Pseudomonas aeruginosa cpo Chloroperoxidase

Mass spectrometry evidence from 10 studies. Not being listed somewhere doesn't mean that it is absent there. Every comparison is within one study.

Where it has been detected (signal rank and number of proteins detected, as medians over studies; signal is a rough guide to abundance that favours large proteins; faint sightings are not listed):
• pellicle biofilm  rank 110 of 1800 (1 study)
• cultured cells  rank 920 of 3300 (9 studies, middle half 680 to 1200)
• cultured cells (Pseudomonas aeruginosa with Pseudomonas phage phiKZ)  rank 2300 of 3300 (1 study)

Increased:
• Pseudomonas aeruginosa clinical isolate LESB58 grown in cation-adjusted Mueller-Hinton broth | hydrogen peroxide (2 h) vs untreated 2 h control | 6.4× (n=4)
• Pseudomonas aeruginosa clinical isolate LESB58 grown in cation-adjusted Mueller-Hinton broth | carbenicillin (4 h) vs untreated 4 h control | 3.9× (n=4)

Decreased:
• Pseudomonas aeruginosa cultured in LB medium to early stationary phase | oxaborole-resistant mutant 5 vs wild type | 1.7× (n=4)
• Pseudomonas aeruginosa cultured in LB medium to early stationary phase | oxaborole-resistant mutant 7 vs wild type | 1.9× (n=4)
• Pseudomonas aeruginosa cultured in LB medium to early stationary phase | oxaborole-resistant mutant 10 vs wild type | 2.7× (n=4)
• Pseudomonas aeruginosa cultured in LB medium to early stationary phase | oxaborole-resistant mutant 11 vs wild type | 2.9× (n=4)
• Pseudomonas aeruginosa UCBPP-PA14 cells in MOPS minimal medium | nutrient-replete growth vs 48 h nitrogen starvation | 13× (n=4)

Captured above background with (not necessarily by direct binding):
• streptavidin enrichments of D3 probe-labelled proteins from Pseudomonas aeruginosa PAO1 cells | 100 µM D3 probe enrichment vs DMSO | 2.4× (n=4)